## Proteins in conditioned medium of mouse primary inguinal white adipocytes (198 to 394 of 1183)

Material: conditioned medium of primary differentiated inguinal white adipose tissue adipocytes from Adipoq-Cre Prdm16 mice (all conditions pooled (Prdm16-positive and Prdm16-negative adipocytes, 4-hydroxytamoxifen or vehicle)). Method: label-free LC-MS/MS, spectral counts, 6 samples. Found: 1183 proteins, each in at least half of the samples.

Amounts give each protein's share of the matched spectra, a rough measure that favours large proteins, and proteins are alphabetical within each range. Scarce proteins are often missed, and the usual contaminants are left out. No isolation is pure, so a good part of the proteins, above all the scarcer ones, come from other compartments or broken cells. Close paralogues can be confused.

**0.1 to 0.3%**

| gene | known location |
| --- | --- |
| Ak2 | mitochondrion |
| Aldh1l1 | cytoplasm and cytosol |
| Arhgdia | cytoplasm |
| Basp1 | cell membrane and cell projection |
| C1qb | secreted and cell surface |
| Cap1 | cell membrane |
| Capg |  |
| Cs | mitochondrion |
| Eef1g |  |
| Egfr | cell membrane and endoplasmic reticulum |
| Emilin1 | secreted and extracellular space |
| Fh | mitochondrion and cytoplasm |
| Flnc | cytoplasm and membrane |
| Gm2a | lysosome |
| Hexb | lysosome and cytoplasmic vesicle |
| Hspa4 |  |
| Hspa9 | mitochondrion and nucleus |
| Lta4h | cytoplasm |
| Man2b2 | secreted |
| Ncl | nucleus and nucleolus |
| Npc2 | secreted and endoplasmic reticulum |
| Oxct1 | mitochondrion |
| Park7 | cell membrane and cytoplasm |
| Psma7 | cytoplasm and nucleus |
| Psme1 |  |
| Rplp2 |  |
| Smpdl3a | secreted |
| Sned1 | secreted and extracellular space |
| Taldo1 | nucleus and cytoplasm |
| Tln1 | cell projection and ruffle membrane |
| Tpi1 | cytoplasm |
| Txndc5 | endoplasmic reticulum |
| Ube2l3 | nucleus and cytoplasm |
| Ugp2 | cytoplasm |

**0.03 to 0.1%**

| symbol | known location |
| --- | --- |
| Acat2 | cytoplasm and cytosol |
| Actr2 | cytoplasm and cytoskeleton |
| Actr3 |  |
| Adamts1 | secreted and extracellular space |
| Adh1 | cytoplasm |
| Aifm1 | mitochondrion and cytoplasm |
| Akap12 | cytoplasm and cytoskeleton |
| Anpep | cell membrane |
| Anxa1 | nucleus and cytoplasm |
| Ap2b1 | cell membrane and membrane |
| Apod | secreted |
| Arf1 | Golgi and synapse |
| Arpc1b | cytoplasm and cytoskeleton |
| Arpc2 | cytoplasm and cytoskeleton |
| Arpc4 | cytoplasm and cytoskeleton |
| Atp6ap1 | endoplasmic reticulum and cytoplasmic vesicle |
| Atp6ap2 | endoplasmic reticulum and lysosome |
| Atp6v1a | cytoplasm and cytosol |
| B2m | secreted |
| B4galt1 | Golgi and cell membrane |
| Blmh | cytoplasm and cytoplasmic granule |
| Blvrb | cytoplasm |
| C1qa | secreted and cell surface |
| Cald1 |  |
| Calu | endoplasmic reticulum and Golgi |
| Cavin1 | membrane and caveola |
| Ccl7 | secreted |
| Ccn3 | secreted and cytoplasm |
| Cct2 | cytoplasm |
| Cct3 | cytoplasm |
| Cd248 | membrane |
| Cfl1 | nucleus and cytoplasm |
| Ckb | cytoplasm and cytosol |
| Clec3b | secreted |
| Clstn1 | postsynaptic cell membrane and endoplasmic reticulum |
| Cndp2 | cytoplasm |
| Copa | cytoplasm and Golgi |
| Cotl1 | cytoplasm and cytoskeleton |
| Cpq | endoplasmic reticulum and Golgi |
| Csf1 | cell membrane and secreted |
| Csf1r |  |
| Ctla2a | secreted |
| Ctsc | lysosome |
| Ctsk | lysosome and secreted |
| Ctss | lysosome and secreted |
| Cycs | mitochondrion |
| Cygb |  |
| Dag1 |  |
| Dbi | endoplasmic reticulum and Golgi |
| Dkk3 | secreted |
| Dpp7 | lysosome and cytoplasmic vesicle |
| Dpt | secreted and extracellular space |
| Dpysl2 |  |
| Dync1h1 | cytoplasm and cytoskeleton |
| Echdc1 | cytoplasm and cytosol |
| Eef1b |  |
| Eef1d |  |
| Erp29 | endoplasmic reticulum and melanosome |
| Fah |  |
| Fbln5 | secreted and extracellular space |
| Fdps | cytoplasm |
| Gaa | lysosome |
| Gdi1 | cytoplasm and Golgi |
| Glb1 | lysosome |
| Glud1 | mitochondrion and endoplasmic reticulum |
| Glul | cytoplasm and cytosol |
| Got1 | cytoplasm |
| Got2 | mitochondrion and cell membrane |
| Gpnmb | cell membrane and melanosome membrane |
| Gstm1 | cytoplasm |
| Gstm2 | cytoplasm |
| Gsto1 | cytoplasm and cytosol |
| H2-D1 |  |
| H2ac4/H2ac12/H2ac15/… | nucleus and chromosome |
| H2bc3/H2bc4/H2bc7/… | nucleus and chromosome |
| H4c1 | nucleus and chromosome |
| Hadh | mitochondrion and nucleus |
| Hnrnpa1 |  |
| Hprt1 | cytoplasm |
| Ifi30 | secreted and lysosome |
| Igfbp3 | secreted |
| Igfbp5 | secreted and cytoplasm |
| Il1rl1 |  |
| Islr | secreted |
| Itgbl1 | secreted |
| Itm2b | Golgi and cell membrane |
| Lgals3 | cytoplasm and nucleus |
| Ltbp2 |  |
| Man1a1 | Golgi |
| Manba |  |
| Manf | secreted and endoplasmic reticulum |
| Mfap5 | secreted and extracellular space |
| Mgp | secreted |
| Mrc2 | membrane |
| Myl6 |  |
| Nampt | nucleus and cytoplasm |
| Nid2 | secreted and extracellular space |
| Npm1 |  |
| Olfml3 |  |
| P4ha1 |  |
| Pamr1 | secreted |
| Pcbp1 | nucleus and cytoplasm |
| Pcx |  |
| Pebp1 | cytoplasm |
| Pgls | cytoplasm |
| Pla2g7 | secreted and extracellular space |
| Plau | secreted |
| Plbd2 | lysosome |
| Pnp | cytoplasm |
| Podn | secreted and extracellular space |
| Ppic | cytoplasm |
| Prdx3 | mitochondrion and cytoplasm |
| Prdx5 | mitochondrion and cytoplasm |
| Prelp | secreted and extracellular space |
| Prg4 |  |
| Prkcsh | endoplasmic reticulum |
| Pros1 | secreted |
| Psma2 |  |
| Psma3 | cytoplasm and nucleus |
| Psma4 | cytoplasm and nucleus |
| Psma5 | cytoplasm and nucleus |
| Psma6 | cytoplasm and nucleus |
| Psmb1 | cytoplasm and nucleus |
| Psmb2 | cytoplasm and nucleus |
| Psmb3 | cytoplasm and nucleus |
| Psmb4 | cytoplasm and nucleus |
| Psmb5 | cytoplasm and nucleus |
| Psmb6 | cytoplasm and nucleus |
| Ptms |  |
| Pygl | cytoplasm and cytosol |
| Rack1 | cell membrane and cytoplasm |
| Rad23b | nucleus and cytoplasm |
| Ran | nucleus and cytoplasm |
| Rarres2 |  |
| Rpl10a |  |
| Rplp0 | nucleus and cytoplasm |
| Rplp1 |  |
| Rps3 | cytoplasm and nucleus |
| Rpsa | cell membrane and cytoplasm |
| Rrbp1 | endoplasmic reticulum |
| Rtn4 |  |
| S100a10 |  |
| Scp2 | cytoplasm and peroxisome |
| Sec23a | cytoplasmic vesicle and copii-coated vesicle membrane |
| Serbp1 |  |
| Sfrp1 | secreted |
| Sfrp2 | secreted |
| Sh3bgrl | cytoplasm and cytosol |
| Sod2 | mitochondrion |
| Spp1 | secreted |
| St13 | cytoplasm |
| Stab1 |  |
| Tagln2 |  |
| Timp1 | secreted |
| Tpm1 |  |
| Trem2 | cell membrane and secreted |
| Txn | nucleus and cytoplasm |
| Ube2n | nucleus and cytoplasm |
| Vegfd | secreted |
| Vps35 |  |
| Wdr1 | cytoplasm and cytoskeleton |
| Ywhab | cytoplasm and melanosome |
| Ywhaq | cytoplasm |